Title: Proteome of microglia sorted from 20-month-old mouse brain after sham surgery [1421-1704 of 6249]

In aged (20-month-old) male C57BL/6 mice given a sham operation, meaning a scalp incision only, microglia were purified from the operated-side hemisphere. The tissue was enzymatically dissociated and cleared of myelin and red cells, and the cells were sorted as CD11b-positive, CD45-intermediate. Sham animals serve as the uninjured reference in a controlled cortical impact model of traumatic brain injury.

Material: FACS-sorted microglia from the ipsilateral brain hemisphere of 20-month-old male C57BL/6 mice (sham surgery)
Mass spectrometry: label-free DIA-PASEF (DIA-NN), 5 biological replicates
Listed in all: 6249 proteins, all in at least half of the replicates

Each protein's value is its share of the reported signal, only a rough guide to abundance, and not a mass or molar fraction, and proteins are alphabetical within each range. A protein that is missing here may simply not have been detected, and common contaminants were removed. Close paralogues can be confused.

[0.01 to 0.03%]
Abcf3
Acbd3
Acp6
Acss1
Adss2
Agpat1
Ahcyl1
Akr7a2
Alox5
Ap2a2
Ap2m1
Arf5
Arfgap1
Arhgap27
Arrb1
Arsa
Atg3
Atp1b3
Atp6v0a1
Atp6v1f
Auh
Bcas2
Bpnt1
Brd4
Camk2a
Card9
Casp1
Casp8
Ccdc90b
Cd48
Cdc16
Champ1
Chmp1a
Chmp3
Chtop
Clasp1
Clasp2
Clip2
Commd1
Commd10
Commd4
Commd9
Copa
Copb2
Cops5
Cops6
Cops7a
Cryzl1
Csnk2a1
Ctbp2
D8Ertd738e
Dctn1
Dctn3
Ddi2
Ddx21
Ddx42
Dhrs1
Dhrs7
Dido1
Dnaja1
Dnajb1
Dnajb6
Dnajc3
Dnase2
Dpf2
Dpp7
Eif3c
Eif3k
Eif5
Emc2
Endod1
Ep300
Ethe1
Exosc4
Exosc8
Fam3c
Fen1
Fhit
Fmnl1
Gbp9
Gclc
Git2
Glrx3
Glrx5
Gmppb
Gmpr
Gorasp2
Gpld1
Gps1
Gsdmd
Gsr
Gtf2f2
Hebp1
Hint2
Hmgcl
Hsd17b10
Ik
Ilk
Ilkap
Ilvbl
Irf2bpl
Irf8
Isy1
Isyna1
Jpt2
Kars1
Letm1
Lrp1
Lsm12
Lyz2
Man2b2
Mdp1
Meltf
Metap2
Mmut
Mpi
Mpp1
Mtrex
Mybbp1a
Mycbp
Nampt
Napg
Ncstn
Ndufa11
Ndufa6
Ndufb7
Ndufc2
Nek7
Nfyc
Nherf1
Nipsnap3b
Nit2
Nolc1
Nomo1
Nop10
Npepl1
Npepps
Nucb2
Nudt16
Nudt16l1
Nudt5
Nup35
Nup54
Nup62
Nup88
Nup98
Ola1
Oxsr1
Padi2
Pafah1b1
Paip1
Papss1
Parn
Pdhx
Pdk1
Pfas
Pfdn4
Pgm1
Pin1
Pitpnb
Plbd2
Plcb3
Plcg2
Plgrkt
Pnkp
Pnn
Ppig
Ppil1
Ppp2ca
Ppp6c
Prkar2a
Prpf4
Psmc4
Psmd3
Psmd7
Ptgr2
Ptpn18
Pyhin1
Rab32
Rab6b
Rabep2
Rad21
Raver1
Rbm10
Rdx
Rela
Rexo2
Rgs2
Rmnd1
Rnmt
Rock2
Rpl10a
Rpl13a
Rpl19
Rpl29
Rpl3
Rps29
Rps6ka5
Sacm1l
Sall1
Sec11a
Sec22b
Seh1l
Septin11
Sgsh
Sh3bp1
Sin3a
Slc25a18
Slc29a3
Smu1
Snap29
Snrnp40
Sord
Sp100
Spag7
Specc1
Srsf4
Ssbp1
Stag2
Stk4
Strap
Sugt1
Supt5h
Tacc1
Tapbp
Tfam
Thumpd1
Thy1
Thyn1
Tifa
Tiprl
Tm9sf3
Tmed5
Tomm40
Top2b
Tpp2
Txndc5
Uba7
Ube2v1
Ubqln2
Ubtf
Uchl5
Uck1
Ugt1a7
Upf1
Usp9x
Vamp2
Vasp
Vps11
Yars1
Ythdf2
Zeb2
Zfp638

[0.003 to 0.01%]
Actn1
Atp1a3
Cbfb
Cnrip1
Cpe
Dgkz
Dst
Esyt1
Fhod1
G3bp2
Gcsh
Glmp
Golm1
Haao
Lamtor5
Lin7c
Map1s
Mogs
Ncbp3
Nup210
Ociad1
Poldip3
Ppm1h
Psip1
Rab10
Rwdd1
Septin3
Sowahc
Stxbp1
Timm10
Uprt